## PE 18:0_20:4;O2

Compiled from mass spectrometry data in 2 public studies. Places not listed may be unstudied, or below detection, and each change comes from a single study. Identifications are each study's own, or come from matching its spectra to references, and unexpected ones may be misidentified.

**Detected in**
- MDA-MB-231 cells (Homo sapiens); 1 study

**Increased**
- 1 µM RSL3 vs DMSO, 4 h [human MDA-MB-231 breast cancer cells]: 1.5-fold (n=3)
- 10 µM RSL3 vs DMSO, 2 h [human MDA-MB-231 breast cancer cells]: 1.6-fold (n=6)
- 1 µM RSL3 vs DMSO, 2 h, in control shRNA cells [human MDA-MB-231 breast cancer cells]: 1.9-fold (n=3)
- 1 µM RSL3 (2 h) vs DMSO [human MDA-MB-231 breast cancer cells]: 2.3-fold (n=6)
- 10 µM RSL3 (2 h) vs DMSO [human MDA-MB-231 breast cancer cells]: 2.1-fold (n=3)
- 1 µM compound 1 (2 h) vs DMSO [human MDA-MB-231 breast cancer cells]: 4.1-fold (n=3)
- 3 µM compound 1 (2 h) vs DMSO [human MDA-MB-231 breast cancer cells]: 5-fold (n=3); this study has 7 more such comparisons

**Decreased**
- Zeb1 knockdown vs control shRNA, DMSO, 2 h [human MDA-MB-231 breast cancer cells]: 3.7-fold (n=3)
- Zeb1 knockdown vs control shRNA, 1 µM RSL3, 2 h [human MDA-MB-231 breast cancer cells]: 6.9-fold (n=3)
- RSL3 plus ferrostatin-1 vs RSL3 alone, 1 µM RSL3 for 2 h [human MDA-MB-231 breast cancer cells]: 3.8-fold (n=3)